## yoeB, Uncharacterized protein YoeB in Bacillus subtilis

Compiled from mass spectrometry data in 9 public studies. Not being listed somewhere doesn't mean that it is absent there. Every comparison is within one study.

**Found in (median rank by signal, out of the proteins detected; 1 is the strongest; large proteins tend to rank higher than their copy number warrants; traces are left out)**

  cultured cells — #440 of 1700 (6 studies, 250 to 1100)
  pellicle biofilm — #840 of 2500 (1 study)

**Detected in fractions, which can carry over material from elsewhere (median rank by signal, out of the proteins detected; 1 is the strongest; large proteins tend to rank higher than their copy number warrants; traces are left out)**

  cultured cells, culture medium — #36 of 120 (1 study)

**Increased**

  1 mM diamide for 1 h vs untreated control — cytosolic proteins of Bacillus subtilis 168 trp+ grown in Belitsky minimal medium — quantified only in diamide (n=3)
  30 min at 54 °C vs before heat shock, ymcA deletion — Bacillus subtilis cultures grown in LB medium at 37 °C — 3.2× (n=3)
  60 min at 54 °C vs before heat shock, ymcA deletion — Bacillus subtilis cultures grown in LB medium at 37 °C — 8.1× (n=3)
  transition phase vs late exponential phase, wild type — Bacillus subtilis 168 cells grown in LB — 3× (n=4)
  transition phase vs late exponential phase, (p)ppGpp0 ymcA double mutant — Bacillus subtilis 168 cells grown in LB — 1.8× (n=4)
  ymcA deletion vs wild type, late exponential phase — Bacillus subtilis 168 cells grown in LB — 3.6× (n=4)

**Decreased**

  subtilin-induced IsaA production (2 h) vs non-induced — crude membrane fraction of Bacillus subtilis 168 carrying pRAG3::isaA grown in LB medium — quantified only in non-induced (n=3)
  75 g/L surfactin (10 min) vs untreated — Bacillus subtilis strain 168 (KM0) cells grown in mineral salt medium — 2.6× (n=3)
  transition phase vs late exponential phase, (p)ppGpp0 mutant — Bacillus subtilis 168 cells grown in LB — 1.5× (n=4)
  32 h vs 8 h of biofilm growth — pellicle biofilm of Bacillus subtilis NCIB 3610 — 2.6× (n=3)